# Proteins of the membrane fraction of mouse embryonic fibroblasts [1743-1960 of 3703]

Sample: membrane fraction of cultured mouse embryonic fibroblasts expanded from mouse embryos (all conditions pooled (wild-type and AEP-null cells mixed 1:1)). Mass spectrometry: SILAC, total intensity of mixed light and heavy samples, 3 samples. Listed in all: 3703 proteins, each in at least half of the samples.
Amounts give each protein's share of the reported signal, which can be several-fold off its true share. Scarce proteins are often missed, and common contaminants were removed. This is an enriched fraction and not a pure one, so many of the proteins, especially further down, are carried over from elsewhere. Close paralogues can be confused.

gene_name,description,share (ppm),detected_in,usual_location
Puf60,Poly(U)-binding-splicing factor PUF60,27,3/3,nucleus
Itsn1,Intersectin-1,27,3/3,endomembrane system and synapse
Fyco1,FYVE and coiled-coil domain-containing protein 1,27,3/3,cytoplasmic vesicle and autophagosome
Taco1,Translational activator of cytochrome c oxidase 1,27,3/3,mitochondrion
Spcs3,Signal peptidase complex subunit 3,27,3/3,endoplasmic reticulum
Map1s,Microtubule-associated protein 1S,26,3/3,nucleus and cytoplasm
Ergic3,Endoplasmic reticulum-Golgi intermediate compartment protein 3,26,3/3,endoplasmic reticulum and Golgi
Bet1l,BET1-like protein,26,3/3,Golgi
Gak,Cyclin-G-associated kinase,26,3/3,cytoplasm and perinuclear region
Nradd,Death domain-containing membrane protein NRADD,26,3/3,cell membrane and nucleus
Pgm2,Phosphopentomutase,26,3/3,cytoplasm and cytosol
Ube2i,SUMO-conjugating enzyme UBC9,26,3/3,nucleus and cytoplasm
Mcfd2,Multiple coagulation factor deficiency protein 2 homolog,26,3/3,endoplasmic reticulum and Golgi
Hspa2,Heat shock-related 70 kDa protein 2,26,3/3,cytoplasm and cytoskeleton
Ube3a,Ubiquitin-protein ligase E3A,26,2/3,cytoplasm and nucleus
Uchl5,Ubiquitin carboxyl-terminal hydrolase isozyme L5,26,3/3,cytoplasm and nucleus
Bzw2,eIF5-mimic protein 1,26,3/3,cytoplasm
Nt5c,"5'(3')-deoxyribonucleotidase, cytosolic type",26,3/3,cytoplasm
Ripk3,Receptor-interacting serine/threonine-protein kinase 3,26,2/3,cytoplasm and cytosol
Pla2g15,Lysosomal phospholipase A and acyltransferase,26,3/3,secreted and lysosome
Hebp1,Heme-binding protein 1,26,3/3,cytoplasm
Fdft1,Squalene synthase,26,3/3,endoplasmic reticulum
Hnrnpll,Heterogeneous nuclear ribonucleoprotein L-like,26,3/3,
Acox3,Peroxisomal acyl-coenzyme A oxidase 3,26,3/3,peroxisome
Ndufa7,NADH dehydrogenase [ubiquinone] 1 alpha subcomplex subunit 7,26,3/3,mitochondrion
Hexa,Beta-hexosaminidase subunit alpha,26,3/3,lysosome
Hnrnpr,Heterogeneous nuclear ribonucleoprotein Q,26,3/3,
Aldh9a1,4-trimethylaminobutyraldehyde dehydrogenase,26,2/3,cytoplasm and cytosol
Mrps5,Small ribosomal subunit protein uS5m,26,3/3,mitochondrion
Rbm39,RNA-binding protein 39,26,3/3,nucleus
Slirp,"SRA stem-loop-interacting RNA-binding protein, mitochondrial",25,3/3,mitochondrion and nucleus
Tmem106b,Transmembrane protein 106B,25,3/3,late endosome membrane and lysosome
Supt6h,Transcription elongation factor SPT6,25,3/3,nucleus
Coa3,"Cytochrome c oxidase assembly factor 3 homolog, mitochondrial",25,3/3,mitochondrion
Pcolce,Procollagen C-endopeptidase enhancer 1,25,3/3,secreted
Acat2,"Acetyl-CoA acetyltransferase, cytosolic",25,3/3,cytoplasm and cytosol
Abcd3,ATP-binding cassette sub-family D member 3,25,3/3,peroxisome
Aida,"Axin interactor, dorsalization-associated protein",25,3/3,
Chchd2,Coiled-coil-helix-coiled-coil-helix domain-containing protein 2,25,3/3,nucleus and mitochondrion
Akt1,RAC-alpha serine/threonine-protein kinase,25,3/3,cytoplasm and nucleus
Snx1,Sorting nexin-1,25,3/3,endosome membrane and Golgi
Cisd1,CDGSH iron-sulfur domain-containing protein 1,25,3/3,mitochondrion
Pitpnb,Phosphatidylinositol transfer protein beta isoform,25,3/3,Golgi and endoplasmic reticulum
Actr10,Actin-related protein 10,25,3/3,cytoplasm and cytoskeleton
Prpf19,Pre-mRNA-processing factor 19,25,3/3,nucleus and nucleoplasm
Npr3,Atrial natriuretic peptide receptor 3,25,3/3,cell membrane
Ndufb3,NADH dehydrogenase [ubiquinone] 1 beta subcomplex subunit 3,25,3/3,mitochondrion
Ada,Adenosine deaminase,25,3/3,cell membrane and cell junction
Hint2,Adenosine 5'-monophosphoramidase HINT2,25,3/3,mitochondrion
Hdgfl2,Hepatoma-derived growth factor-related protein 2,25,3/3,cytoplasm and nucleus
Elmo2,Engulfment and cell motility protein 2,25,3/3,cytoplasm and cytosol
Tsnax,Translin-associated protein X,25,3/3,cytoplasm and perinuclear region
Atad1,Outer mitochondrial transmembrane helix translocase,25,2/3,mitochondrion and peroxisome
Smpdl3b,Acid sphingomyelinase-like phosphodiesterase 3b,25,3/3,secreted and cell membrane
Skp1,S-phase kinase-associated protein 1,25,3/3,
Cluh,Clustered mitochondria protein homolog,25,3/3,cytoplasm and cytoplasmic granule
Clcn5,H(+)/Cl(-) exchange transporter 5,25,3/3,Golgi and endosome membrane
Tubg1/Tubg2,Tubulin gamma-1 chain,25,2/3,cytoplasm and cytoskeleton
Mrpl3,Large ribosomal subunit protein uL3m,24,3/3,mitochondrion
Nme4,"Nucleoside diphosphate kinase, mitochondrial",24,3/3,mitochondrion
Slc2a1,"Solute carrier family 2, facilitated glucose transporter member 1",24,3/3,cell membrane and photoreceptor inner segment
Mrpl28,Large ribosomal subunit protein bL28m,24,3/3,mitochondrion
Pdpr,"Pyruvate dehydrogenase phosphatase regulatory subunit, mitochondrial",24,3/3,mitochondrion
Pdk3,"[Pyruvate dehydrogenase (acetyl-transferring)] kinase isozyme 3, mitochondrial",24,3/3,mitochondrion
Sdc1,Syndecan-1,24,3/3,membrane and secreted
Snx17,Sorting nexin-17,24,3/3,cytoplasm and early endosome
Tcaf2,TRPM8 channel-associated factor 2,24,3/3,cell membrane
Prpsap1,Phosphoribosyl pyrophosphate synthase-associated protein 1,24,3/3,
Plekho2,Pleckstrin homology domain-containing family O member 2,24,3/3,
Tmem230,Transmembrane protein 230,24,3/3,membrane and cytoplasmic vesicle
Ppp1cc,Serine/threonine-protein phosphatase PP1-gamma catalytic subunit,24,3/3,cytoplasm and nucleus
Selenoi,Ethanolaminephosphotransferase 1,24,3/3,endoplasmic reticulum
Blmh,Bleomycin hydrolase,24,2/3,cytoplasm and cytoplasmic granule
Drg2,Developmentally-regulated GTP-binding protein 2,24,3/3,nucleus and cytoplasm
Dmd,Dystrophin,24,3/3,cell membrane and sarcolemma
Sdf2l1,Stromal cell-derived factor 2-like protein 1,24,3/3,endoplasmic reticulum
Trappc3,Trafficking protein particle complex subunit 3,24,3/3,Golgi and endoplasmic reticulum
Chmp4b,Charged multivesicular body protein 4b,24,3/3,cytoplasm and cytosol
Dhodh,"Dihydroorotate dehydrogenase (quinone), mitochondrial",24,3/3,mitochondrion
Map4k5,Mitogen-activated protein kinase kinase kinase kinase 5,24,2/3,cytoplasm
Srp14,Signal recognition particle 14 kDa protein,24,3/3,cytoplasm
Gnb4,Guanine nucleotide-binding protein subunit beta-4,24,3/3,
RtcA,RNA 3'-terminal phosphate cyclase,24,3/3,nucleus and nucleoplasm
Ilf2,Interleukin enhancer-binding factor 2,24,3/3,nucleus and nucleolus
Postn,Periostin,24,3/3,Golgi and secreted
Snrpb/Snrpn,Small nuclear ribonucleoprotein-associated protein B,24,3/3,cytoplasm and cytosol
Polr2a,DNA-directed RNA polymerase II subunit RPB1,24,3/3,nucleus and cytoplasm
Amfr,E3 ubiquitin-protein ligase AMFR,24,3/3,endoplasmic reticulum
Csnk1a1,Casein kinase I isoform alpha,24,3/3,cytoplasm and cytoskeleton
Acp6,Lysophosphatidic acid phosphatase type 6,24,3/3,mitochondrion
Trappc8,Trafficking protein particle complex 8,24,3/3,
Cers6,Ceramide synthase 6,24,3/3,endoplasmic reticulum
Sigmar1,Sigma non-opioid intracellular receptor 1,24,3/3,nucleus and cytoplasmic vesicle
Scrib,Protein scribble homolog,24,3/3,cell membrane and cell junction
Snrnp70,U1 small nuclear ribonucleoprotein 70 kDa,23,3/3,nucleus and nucleoplasm
Hddc2,5'-deoxynucleotidase HDDC2,23,3/3,
Nup160,Nuclear pore complex protein Nup160,23,2/3,nucleus and nuclear pore complex
Metap1,Methionine aminopeptidase 1,23,3/3,cytoplasm
Atp6v1h,V-type proton ATPase subunit H,23,3/3,cytoplasmic vesicle and clathrin-coated vesicle membrane
Ergic2,Endoplasmic reticulum-Golgi intermediate compartment protein 2,23,3/3,endoplasmic reticulum and Golgi
Abcg2,Broad substrate specificity ATP-binding cassette transporter ABCG2,23,3/3,cell membrane and apical cell membrane
Gfus,GDP-L-fucose synthase,23,3/3,
Qdpr,Dihydropteridine reductase,23,3/3,
Oga,Protein O-GlcNAcase,23,3/3,cytoplasm and nucleus
Tmem263,Transmembrane protein 263,23,3/3,membrane
Dnajc8,DnaJ homolog subfamily C member 8,23,3/3,nucleus
Plpbp,Pyridoxal phosphate homeostasis protein,23,3/3,
Axl,Tyrosine-protein kinase receptor UFO,23,2/3,cell membrane
Dnajb12,DnaJ homolog subfamily B member 12,23,3/3,endoplasmic reticulum and nucleus
U2af1,Splicing factor U2AF 35 kDa subunit,23,3/3,nucleus
Gtf2f1,General transcription factor IIF subunit 1,23,3/3,nucleus
Gng5,Guanine nucleotide-binding protein G(I)/G(S)/G(O) subunit gamma-5,23,3/3,cell membrane
Vamp7,Vesicle-associated membrane protein 7,23,3/3,cytoplasmic vesicle and secretory vesicle membrane
Ccdc88a,Girdin,23,3/3,cell membrane and cytoplasm
Umps,Uridine 5'-monophosphate synthase,23,3/3,
Sub1,Activated RNA polymerase II transcriptional coactivator p15,23,3/3,nucleus
Rrm1,Ribonucleoside-diphosphate reductase large subunit,23,3/3,cytoplasm
Ap3m1,AP-3 complex subunit mu-1,23,3/3,Golgi and cytoplasmic vesicle membrane
Pcyt1a/Pcyt1b,Choline-phosphate cytidylyltransferase A,23,2/3,cytoplasm and cytosol
Mrpl15,Large ribosomal subunit protein uL15m,23,3/3,mitochondrion
Strn,Striatin,23,3/3,cytoplasm and membrane
Carm1,Histone-arginine methyltransferase CARM1,23,3/3,nucleus and cytoplasm
Gigyf2,GRB10-interacting GYF protein 2,22,3/3,
Htt,Huntingtin,22,3/3,cytoplasm and nucleus
Zzef1,Zinc finger ZZ-type and EF-hand domain-containing protein 1,22,3/3,
Preb,Guanine nucleotide-exchange factor SEC12,22,3/3,endoplasmic reticulum and nucleus
Npc1,NPC intracellular cholesterol transporter 1,22,3/3,late endosome membrane and lysosome
Tollip,Toll-interacting protein,22,3/3,cytoplasm and endosome
Os9,Protein OS-9,22,3/3,endoplasmic reticulum
Ptpa,Serine/threonine-protein phosphatase 2A activator,22,3/3,cytoplasm and nucleus
Mrpl24,Large ribosomal subunit protein uL24m,22,3/3,mitochondrion
Mrpl1,Large ribosomal subunit protein uL1m,22,3/3,mitochondrion
Glrx5,"Glutaredoxin-related protein 5, mitochondrial",22,3/3,mitochondrion
Dennd10,DENN domain-containing protein 10,22,3/3,late endosome
Anxa8,Annexin A8,22,3/3,
Creld2,Protein disulfide isomerase Creld2,22,3/3,endoplasmic reticulum
Kif2a,Kinesin-like protein KIF2A,22,2/3,cytoplasm and cytoskeleton
Chp1,Calcineurin B homologous protein 1,22,3/3,nucleus and cytoplasm
Nek7,Serine/threonine-protein kinase Nek7,22,3/3,nucleus and cytoplasm
Stx4,Syntaxin-4,22,3/3,cell membrane and cell projection
Mri1,Methylthioribose-1-phosphate isomerase,22,3/3,cytoplasm and nucleus
Cog1,Conserved oligomeric Golgi complex subunit 1,22,3/3,Golgi
Dbnl,Drebrin-like protein,22,3/3,cytoplasm and cytoskeleton
Slk,STE20-like serine/threonine-protein kinase,22,2/3,cytoplasm
Ak4,"Adenylate kinase 4, mitochondrial",22,3/3,mitochondrion
Lclat1,Lysocardiolipin acyltransferase 1,22,3/3,endoplasmic reticulum
Ech1,"Delta(3,5)-Delta(2,4)-dienoyl-CoA isomerase, mitochondrial",22,3/3,mitochondrion and peroxisome
Ccdc57,Coiled-coil domain-containing protein 57,22,2/3,cytoplasm and cytoskeleton
Mmp14,Matrix metalloproteinase-14,22,3/3,cell membrane and melanosome
Hip1,Huntingtin-interacting protein 1,22,3/3,cytoplasm and nucleus
Ddx39a,ATP-dependent RNA helicase DDX39A,22,3/3,nucleus and cytoplasm
Creld1,Protein disulfide isomerase Creld1,22,3/3,membrane
Rab4a/Rab4b,Ras-related protein Rab-4A,22,3/3,membrane and cytoplasm
Gpx4,Phospholipid hydroperoxide glutathione peroxidase GPX4,22,3/3,mitochondrion and cytoplasm
Mrpl2,Large ribosomal subunit protein uL2m,22,3/3,mitochondrion
Cpd,Carboxypeptidase D,22,3/3,cell membrane
Dsp,Desmoplakin,22,3/3,cell junction and desmosome
Psme4,Proteasome activator complex subunit 4,22,3/3,cytoplasm and cytosol
Higd1a,"HIG1 domain family member 1A, mitochondrial",22,3/3,mitochondrion
Cpe,Carboxypeptidase E,22,3/3,cytoplasmic vesicle and secretory vesicle
Rb1cc1,RB1-inducible coiled-coil protein 1,22,3/3,nucleus and cytoplasm
Trio,Triple functional domain protein,22,3/3,cytoplasm and cell projection
Apeh,Acylamino-acid-releasing enzyme,22,3/3,cytoplasm
Rab12,Ras-related protein Rab-12,22,3/3,recycling endosome membrane and lysosome
Pkn2,Serine/threonine-protein kinase N2,22,3/3,cytoplasm and nucleus
Nup93,Nuclear pore complex protein Nup93,21,3/3,nucleus and nuclear pore complex
Mrpl11,Large ribosomal subunit protein uL11m,21,3/3,mitochondrion
Gna13,Guanine nucleotide-binding protein subunit alpha-13,21,3/3,membrane and melanosome
Trim16,Tripartite motif-containing protein 16,21,3/3,cytoplasm
Blvra,Biliverdin reductase A,21,3/3,cytoplasm and cytosol
Derl2,Derlin-2,21,3/3,endoplasmic reticulum
Col18a1,Collagen alpha-1(XVIII) chain,21,3/3,secreted and extracellular space
Ppp4r2,Serine/threonine-protein phosphatase 4 regulatory subunit 2,21,2/3,cytoplasm and cytoskeleton
Bcat1,"Branched-chain-amino-acid aminotransferase, cytosolic",21,3/3,cytoplasm
Stx6,Syntaxin-6,21,3/3,Golgi and recycling endosome membrane
Ubap2,Ubiquitin-associated protein 2,21,3/3,nucleus and chromosome
Vps4b,Vacuolar protein sorting-associated protein 4B,21,3/3,late endosome membrane
Ankrd17,Ankyrin repeat domain-containing protein 17,21,3/3,cytoplasm and nucleus
Hars2,"Histidine--tRNA ligase, mitochondrial",21,3/3,mitochondrion
Lama2,Laminin subunit alpha-2,21,2/3,secreted and extracellular space
Flrt2,Leucine-rich repeat transmembrane protein FLRT2,21,2/3,cell membrane and endoplasmic reticulum
Sephs1,"Selenide, water dikinase 1",21,3/3,cell membrane and nucleus
Atp5mk,"ATP synthase F(0) complex subunit k, mitochondrial",21,3/3,mitochondrion
Cstb,Cystatin-B,21,3/3,cytoplasm
Ptgfrn,Prostaglandin F2 receptor negative regulator,21,3/3,endoplasmic reticulum and Golgi
Grb2,Growth factor receptor-bound protein 2,21,3/3,nucleus and cytoplasm
Dynlrb1,Dynein light chain roadblock-type 1,21,3/3,cytoplasm and cytoskeleton
Ndufs5,NADH dehydrogenase [ubiquinone] iron-sulfur protein 5,21,3/3,mitochondrion
Stx18,Syntaxin-18,21,3/3,endoplasmic reticulum and Golgi
Tspo,Translocator protein,21,3/3,mitochondrion and membrane
Agl,Glycogen debranching enzyme,21,3/3,
Prkacb,cAMP-dependent protein kinase catalytic subunit beta,21,3/3,cytoplasm and cell membrane
Mcts1,Malignant T-cell-amplified sequence 1,21,3/3,cytoplasm
Ppp4c,Serine/threonine-protein phosphatase 4 catalytic subunit,21,3/3,cytoplasm and nucleus
Vamp5,Vesicle-associated membrane protein 5,20,3/3,cell membrane and endomembrane system
Sorcs2,VPS10 domain-containing receptor SorCS2,20,3/3,cell membrane and cell projection
Slc12a9,Solute carrier family 12 member 9,20,3/3,cell membrane and lysosome
Mix23,Protein MIX23,20,3/3,
Mrpl38,Large ribosomal subunit protein mL38,20,3/3,mitochondrion
Pxdn,Peroxidasin homolog,20,3/3,secreted and extracellular space
Mrpl9,Large ribosomal subunit protein bL9m,20,3/3,mitochondrion
Ghitm,Growth hormone-inducible transmembrane protein,20,3/3,mitochondrion
Ube2z,Ubiquitin-conjugating enzyme E2 Z,20,3/3,cytoplasm and nucleus
Arsb,Arylsulfatase B,20,3/3,lysosome and cell surface
Hccs,Holocytochrome c-type synthase,20,3/3,mitochondrion and membrane
Stub1,E3 ubiquitin-protein ligase CHIP,20,3/3,cytoplasm and nucleus
Cbx1,Chromobox protein homolog 1,20,3/3,nucleus
Tcirg1,V-type proton ATPase subunit a,20,3/3,
Map1lc3b,Microtubule-associated protein 1 light chain 3 beta,20,3/3,cytoplasmic vesicle and autophagosome membrane
Acp1,Low molecular weight phosphotyrosine protein phosphatase,20,3/3,cytoplasm
Mrpl12,Large ribosomal subunit protein bL12m,20,3/3,mitochondrion
Clns1a,Methylosome subunit pICln,20,3/3,cytoplasm and cytosol
Mrpl19,Large ribosomal subunit protein bL19m,20,3/3,mitochondrion
Celf1,CUGBP Elav-like family member 1,20,3/3,nucleus and cytoplasm
Cnot9,CCR4-NOT transcription complex subunit 9,20,3/3,nucleus and cytoplasm
Tmem87a,Transmembrane protein 87A,20,3/3,cell membrane and Golgi
Bub3,Mitotic checkpoint protein BUB3,20,3/3,nucleus and chromosome
Sdhc,"Succinate dehydrogenase cytochrome b560 subunit, mitochondrial",20,3/3,mitochondrion